## Losartan carboxylic acid

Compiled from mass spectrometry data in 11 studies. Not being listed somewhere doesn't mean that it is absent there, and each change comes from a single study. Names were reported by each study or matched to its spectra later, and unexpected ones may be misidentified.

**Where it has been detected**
blood plasma (Homo sapiens)  3 studies
urine (Homo sapiens)  2 studies
river water (microbial community)  2 studies
feces (Homo sapiens)  1 study
coastal seawater (microbial community)  1 study
seawater (microbial community)  1 study

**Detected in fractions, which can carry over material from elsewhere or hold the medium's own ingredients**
stromatolite barrage pool water, dissolved organic matter (microbial community)  1 study
seawater, PPL-extractable dissolved organic matter (microbial community)  1 study
river water, PPL-extractable dissolved organic matter (microbial community)  1 study
surf zone water, PPL-extractable dissolved organic matter (microbial community)  1 study